# PALS1, Protein PALS1 in Homo sapiens (entries 1 to 221 of 443)

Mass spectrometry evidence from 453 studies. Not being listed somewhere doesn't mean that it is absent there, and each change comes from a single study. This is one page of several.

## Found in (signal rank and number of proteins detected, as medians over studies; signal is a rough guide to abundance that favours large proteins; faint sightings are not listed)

kidney organoids | no. 380 of 4200 (1 study)
iPSC-derived retinal pigment epithelium | no. 1100 of 7600 (1 study)
glomeruli | no. 520 of 1600 (3 studies, 440 to 1000)
NCI-H1975 cells | no. 1300 of 7900 (1 study)
HT-1080 cells | no. 1200 of 6100 (2 studies, 480 to 1800)
glomerulus | no. 650 of 1800 (5 studies, 400 to 1400)
giant cell tumor of bone cells | no. 1300 of 7000 (1 study)
SNU-C5 cells (Homo sapiens with Escherichia coli) | no. 1600 of 9100 (1 study)
ARPE-19 cells | no. 1600 of 8300 (1 study)
SNU-C5 cells | no. 1600 of 8000 (1 study)
bone marrow mesenchymal stem cells | no. 1500 of 7100 (1 study)
1BR3-hTERT cells | no. 1600 of 7400 (1 study)
induced hepatocytes | no. 1400 of 5900 (1 study)
placenta barrier model | no. 1600 of 7000 (1 study)
sperm | no. 1400 of 5000 (3 studies, 1300 to 3500)
retinal pigment epithelium | no. 1700 of 7100 (1 study)
differentiated neural progenitor cells | no. 1600 of 5900 (1 study)
SCaBER cells | no. 1500 of 5400 (1 study)
proximal tubular epithelial cells | no. 1700 of 6400 (1 study)
kidney tubular epithelial cells | no. 2100 of 9200 (1 study)
osteoblasts | no. 1900 of 7100 (1 study)
kidney tubulointerstitium | no. 1900 of 6800 (1 study)
BT-20 cells | no. 2100 of 8100 (1 study)
TIG-3 cells | no. 1900 of 6700 (1 study)
foreskin fibroblasts | no. 2000 of 7200 (1 study)
embryoid bodies | no. 2000 of 7200 (1 study)
lung tumor | no. 2000 of 6800 (2 studies, 1100 to 3000)
SKOV3-IP1 cells | no. 2000 of 6300 (1 study)
hTERT RPE-1 cells | no. 2200 of 7800 (2 studies, 1500 to 2900)
HEK293T cells (Homo sapiens with Severe acute respiratory syndrome coronavirus 2) | no. 1800 of 5200 (1 study)
BLM cells | no. 2200 of 7700 (1 study)
A431 cells | no. 2300 of 8000 (2 studies, 1600 to 3000)
iPSC-derived astrocytes | no. 2200 of 6800 (3 studies, 830 to 4000)
renal proximal tubular epithelial cells (Homo sapiens with BK polyomavirus) | no. 2300 of 7500 (1 study)
osteosarcoma cells | no. 2200 of 7100 (1 study)
kidney cortex | no. 2100 of 6200 (1 study)
SK-MEL-147 cells | no. 2400 of 8000 (1 study)
ABC-1 cells | no. 1600 of 3300 (1 study)
PEO1 cells | no. 2100 of 6300 (1 study)
renal proximal tubular epithelial cells | no. 2400 of 7500 (1 study)
OVCAR-3 cells | no. 2700 of 8700 (2 studies, 1800 to 3600)
N/TERT-1 keratinocytes | no. 2400 of 6900 (1 study)
prefrontal cortex | no. 2700 of 8500 (1 study)
cancer cell lines | no. 2400 of 6900 (2 studies, 1300 to 3500)
SK-BR-3 cells | no. 2200 of 5600 (1 study)
DU145 cells | no. 2300 of 6200 (2 studies, 2000 to 2600)
MDA-MB-231-LM2 cells | no. 2200 of 5600 (1 study)
HFFF-TERT fibroblasts (Homo sapiens with human cytomegalovirus) | no. 2500 of 7300 (1 study)
Ishikawa cells | no. 2200 of 5400 (2 studies, 1900 to 2600)
RPE1 cells | no. 2200 of 5100 (2 studies)
iPSC-derived astrocytes (Homo sapiens with JC polyomavirus) | no. 2700 of 7600 (1 study)
Hs 578T cells | no. 2300 of 5500 (1 study)
A549 cells (Homo sapiens with Simian adenovirus Y25 with Severe acute respiratory syndrome coronavirus 2) | no. 2500 of 6400 (1 study)
HMC3 cells | no. 2800 of 8100 (2 studies, 2600 to 3000)
HaCaT cells (Homo sapiens with Human alphaherpesvirus 1) | no. 2500 of 6600 (1 study)
urothelial cells (Homo sapiens with BK polyomavirus) | no. 2700 of 7500 (1 study)
Calu-3 cells (Homo sapiens with Severe acute respiratory syndrome coronavirus 2) | no. 2700 of 7400 (3 studies, 2100 to 4100)
LNCaP cells | no. 2500 of 6300 (4 studies, 2400 to 3600)
neural stem cells | no. 2900 of 8400 (2 studies, 2000 to 3900)
urothelial cells | no. 2800 of 7500 (1 study)
KYSE-270 cells | no. 2900 of 8300 (1 study)
PC-3 cells | no. 2600 of 6400 (7 studies, 1900 to 3200)
SW1463 cells | no. 3000 of 8600 (1 study)
cultured breast cell line | no. 2700 of 6900 (1 study)
OV231 cells | no. 2800 of 7200 (1 study)
A549 cells (Homo sapiens with Influenza A virus) | no. 3000 of 8600 (3 studies, 2800 to 3700)
KM12L4a cells | no. 2500 of 5600 (1 study)
A549-hACE2 cells (Homo sapiens with Severe acute respiratory syndrome coronavirus 2) | no. 2700 of 6700 (1 study)
A549-hACE2 cells | no. 2700 of 6700 (1 study)
MRC-5 cells | no. 2300 of 4700 (2 studies, 1800 to 2800)
GSC456 glioblastoma stem cells | no. 2800 of 7000 (1 study)
fibroblasts (Homo sapiens with Human betaherpesvirus 5) | no. 2800 of 6900 (1 study)
head and neck squamous cell carcinoma tumor | no. 3200 of 9200 (1 study)
kidney | no. 2500 of 5400 (2 studies, 2400 to 2600)
white matter | no. 2800 of 6900 (1 study)
MFM223 and MDA-MB-231 cells | no. 2800 of 6900 (1 study)
BT-549 cells | no. 2900 of 7200 (2 studies, 2200 to 3600)
Panc 10.05 cells | no. 2500 of 5500 (1 study)
A549 cells | no. 2900 of 7100 (18 studies, middle half 2500 to 3800)
low-grade serous ovarian carcinoma cell lines | no. 2500 of 5500 (1 study)
HFFF2 cells | no. 2800 of 6700 (1 study)
MCF7 and T47D cells | no. 3000 of 7400 (1 study)
SW1990 cells | no. 2900 of 7000 (1 study)
glioblastoma cells | no. 3200 of 8700 (2 studies, 2300 to 4100)
Caco-2 cells | no. 2900 of 6800 (3 studies, 2200 to 3700)
EBC-1 cells | no. 2500 of 5000 (2 studies, 900 to 4100)
OV81.2 cells | no. 3000 of 7200 (1 study)
MCF10A cells | no. 3000 of 7200 (5 studies, 1900 to 4200)
OECM-1 cells | no. 2900 of 6700 (1 study)
SU.86.86 cells | no. 3200 of 7900 (1 study)
MRC-5 cells (Homo sapiens with Simian adenovirus Y25 with Severe acute respiratory syndrome coronavirus 2) | no. 2800 of 5900 (1 study)
A-498 cells | no. 3100 of 7400 (1 study)
Ewing sarcoma xenograft tumors (Homo sapiens with Mus musculus) | no. 2700 of 5600 (1 study)
H1299 cells | no. 3100 of 7500 (2 studies, 2700 to 3500)
LS1034 cells | no. 3200 of 7900 (1 study)
MCF7 cells | no. 3000 of 6900 (13 studies, middle half 2200 to 3600)
umbilical vein endothelial cells | no. 2800 of 6000 (2 studies, 2600 to 3100)
DLD-1 cells | no. 3000 of 6600 (5 studies, 1700 to 3800)
A549-ACE2 cells (Homo sapiens with Severe acute respiratory syndrome coronavirus 2) | no. 2900 of 6000 (2 studies, 1900 to 3800)
iPSC-derived neural cells | no. 3400 of 8300 (1 study)
pancreatic islets | no. 2500 of 4700 (1 study)
NCI-H1568 cells | no. 3100 of 7200 (1 study)
iPSC-derived neuronal cells | no. 3200 of 7600 (1 study)
SaOS-2 cells | no. 2700 of 5400 (2 studies, 2600 to 2900)
choroid plexus organoids | no. 3000 of 6300 (1 study)
MEL202 R625G-DEG cells | no. 3300 of 7900 (1 study)
dermal microvascular endothelial cells | no. 3100 of 6700 (2 studies, 2100 to 4100)
MDA-MB-231 cells | no. 3000 of 6400 (15 studies, middle half 2400 to 3700)
A549-ACE2 cells | no. 2900 of 6000 (2 studies, 1900 to 4000)
organotypic epidermis | no. 3100 of 6700 (1 study)
LNCaP AI cells | no. 3100 of 6700 (1 study)
COR-L24 cells | no. 3500 of 8500 (1 study)
KURAMOCHI cells | no. 2700 of 5100 (1 study)
A673 cells | no. 2900 of 5900 (2 studies, 2500 to 3300)
T47D cells | no. 3000 of 5900 (3 studies, 1900 to 3800)
gastric cancer cell lines | no. 3300 of 7500 (1 study)
iPSC-derived midbrain progenitor cells | no. 3200 of 6700 (1 study)
UM-UC-3 cells | no. 2200 of 3100 (1 study)
Calu-3 cells | no. 3400 of 7400 (2 studies, 2600 to 4100)
SCC13 cells | no. 2600 of 4400 (1 study)
BT-474 cells | no. 3000 of 6100 (3 studies, 1800 to 4300)
D283 Med cells | no. 3800 of 9600 (1 study)
VCaP cells | no. 3100 of 6300 (2 studies, 2500 to 3700)
SW480 cells | no. 3400 of 7400 (6 studies, 2600 to 4100)
KM12 cells | no. 2900 of 5500 (2 studies, 2400 to 3400)
valve interstitial cells | no. 3400 of 7600 (1 study)
induced pluripotent stem cells | no. 3500 of 7700 (12 studies, middle half 2800 to 4600)
induced neurons | no. 3500 of 7800 (2 studies, 2600 to 4400)
low-grade serous ovarian cancer cells | no. 2300 of 3400 (1 study)
NCI-H2030 cells | no. 3000 of 5600 (2 studies)
liver | no. 3400 of 7500 (2 studies, 2600 to 4200)
keratinocytes | no. 2700 of 4600 (2 studies, 2100 to 3300)
PANC-1 cells | no. 3400 of 7200 (4 studies, 1900 to 4500)
A2780 cells | no. 3400 of 7300 (3 studies, 3000 to 4500)
BeWo b30 cells | no. 2600 of 4000 (1 study)
astrocytes (Homo sapiens with Human immunodeficiency virus 1 with Severe acute respiratory syndrome coronavirus 2) | no. 3000 of 5600 (1 study)
iPSC-derived cardiac cells | no. 3300 of 6800 (1 study)
bronchial epithelial cells (Homo sapiens with Severe acute respiratory syndrome coronavirus 2) | no. 3000 of 5400 (1 study)
OVCAR-8 cells | no. 3200 of 6300 (2 studies, 2300 to 4200)
astrocytes (Homo sapiens with Severe acute respiratory syndrome coronavirus 2) | no. 3000 of 5600 (1 study)
GAMG cells | no. 3400 of 7000 (2 studies, 3000 to 3800)
Huh7 cells (Homo sapiens with SARS coronavirus) | no. 3300 of 6500 (1 study)
NCI-H292 cells | no. 3200 of 6000 (1 study)
cholangiocytes | no. 3600 of 7500 (1 study)
temporal lobe | no. 2500 of 3800 (1 study)
neural progenitor cells | no. 3600 of 7500 (2 studies, 3400 to 3700)
OVSAHO cells | no. 2900 of 5000 (1 study)
embryonic stem cells | no. 3500 of 7200 (5 studies, 2400 to 4000)
Huh7 cells (Homo sapiens with MERS coronavirus) | no. 3400 of 6900 (1 study)
BJ-5ta cells | no. 3300 of 6400 (1 study)
HEK293T cells | no. 3500 of 7300 (17 studies, middle half 2900 to 4100)
NIH:OVCAR-3 cells | no. 2900 of 4900 (1 study)
Hep3B2.1-7 cells | no. 3400 of 6600 (1 study)
endothelial colony forming cells | no. 3800 of 8300 (1 study)
U2OS cells | no. 3600 of 7400 (9 studies, middle half 2500 to 3800)
kidney tubules | no. 3000 of 5000 (1 study)
293T cells | no. 3700 of 7600 (1 study)
SK-OV-3 cells | no. 2900 of 4900 (2 studies, 2900 to 3000)
cancer-associated fibroblasts | no. 3400 of 6400 (1 study)
intestinal epithelial cell monolayers | no. 3100 of 5500 (1 study)
cerebral organoids | no. 3500 of 6800 (3 studies, 2200 to 3600)
luminal progenitor cells | no. 3200 of 5800 (1 study)
glioma stem cells | no. 3900 of 8500 (2 studies, 3500 to 4300)
Huh7 cells (Homo sapiens with Severe acute respiratory syndrome coronavirus 2) | no. 3700 of 7600 (1 study)
Ewing sarcoma cells | no. 3600 of 7300 (1 study)
brain organoids (Homo sapiens with Oropouche virus) | no. 3100 of 5200 (1 study)
293T cells (Homo sapiens with Severe acute respiratory syndrome coronavirus 2) | no. 3700 of 7600 (1 study)
HFFF-TERT fibroblasts (Homo sapiens with Human betaherpesvirus 5) | no. 3800 of 7800 (1 study)
MDA-MB-468 cells | no. 3500 of 6700 (3 studies, 1800 to 3800)
GP2d cells | no. 3400 of 6200 (1 study)
HFFF2 cells (Homo sapiens with Human betaherpesvirus 5) | no. 3500 of 6800 (1 study)
K029A cells | no. 3500 of 6600 (1 study)
HaCaT cells | no. 3900 of 8400 (3 studies, 3600 to 4400)
lung | no. 4000 of 8800 (3 studies, 3500 to 4400)
prostate cancer organoids | no. 3600 of 7100 (1 study)
NCI-H660 cells | no. 4200 of 9500 (1 study)
astrocytes | no. 3200 of 5600 (1 study)
iPSC-derived myoblasts | no. 3300 of 5700 (1 study)
Huh7 cells | no. 3800 of 7900 (6 studies, 3200 to 5100)
telencephalic organoids | no. 3300 of 5900 (1 study)
Caco-2 cells (Homo sapiens with Severe acute respiratory syndrome coronavirus 2) | no. 3100 of 5100 (4 studies, 3000 to 3400)
SNU-423 cells | no. 3500 of 6600 (1 study)
LM3 cells | no. 3200 of 5300 (1 study)
granulosa cells | no. 3000 of 4600 (1 study)
mammary xenograft tumor (Homo sapiens with Mus musculus) | no. 3900 of 8100 (1 study)
fibroblasts (Homo sapiens with Murine respirovirus) | no. 3800 of 7300 (1 study)
HFFF-TERT fibroblasts | no. 3600 of 6900 (2 studies, 3300 to 4000)
bladder cancer cell lines | no. 3100 of 4900 (1 study)
fibroblasts | no. 3800 of 7300 (3 studies, 2400 to 3800)
trophoblast stem cells | no. 3200 of 5200 (2 studies, 2500 to 3900)
bronchial epithelial cells (Homo sapiens with Severe acute respiratory syndrome-related coronavirus) | no. 3300 of 5400 (1 study)
brain | no. 3300 of 5500 (2 studies, 3200 to 3400)
HFFF-TERT fibroblasts (Homo sapiens with Vaccinia virus) | no. 3700 of 6900 (2 studies, 3400 to 4000)
colorectal cancer organoids | no. 3500 of 6200 (1 study)
HCCLM3 cells | no. 3400 of 5800 (1 study)
MelJuSo cells | no. 3700 of 6700 (1 study)
dermal fibroblasts | no. 3500 of 5900 (5 studies, 2800 to 3900)
myotubes | no. 3200 of 4800 (1 study)
HEK293 cells | no. 3900 of 7200 (20 studies, middle half 3400 to 4600)
bronchial epithelial cells | no. 3400 of 5500 (1 study)
PNT1A cells | no. 3300 of 5300 (1 study)
dermal lymphatic endothelial cells | no. 3100 of 4600 (1 study)
HAP1 cells | no. 3900 of 7200 (8 studies, middle half 3800 to 4200)
2-cell embryo | no. 3600 of 6100 (1 study)
K562 cells | no. 4100 of 7800 (2 studies)
colon goblet cells | no. 3800 of 6800 (1 study)
A375 cells | no. 4200 of 8000 (4 studies, 3700 to 5300)
DAOY cells | no. 3600 of 5900 (2 studies, 3400 to 3800)
Flp-In 293 cells | no. 4100 of 7700 (1 study)
hepatocytes | no. 3400 of 5200 (1 study)
SK-MEL-2 cells | no. 3800 of 6600 (1 study)
SH-SY5Y cells | no. 4500 of 9400 (5 studies, 4000 to 5500)
hESC-derived organoids | no. 4000 of 7200 (1 study)
RKO cells | no. 4000 of 7100 (2 studies, 3300 to 4700)
T-REx-293 cells | no. 4400 of 8900 (1 study)
U-87 MG cells | no. 4200 of 7900 (2 studies, 3900 to 4500)
RCC4 cells | no. 3800 of 6300 (1 study)
HUVEC-CS cells | no. 3700 of 5900 (1 study)
trophectoderm-like cells | no. 4400 of 8600 (1 study)
iPSC-derived endothelial cells | no. 3900 of 6700 (1 study)
Flp-In T-REx 293 cells | no. 4400 of 8300 (1 study)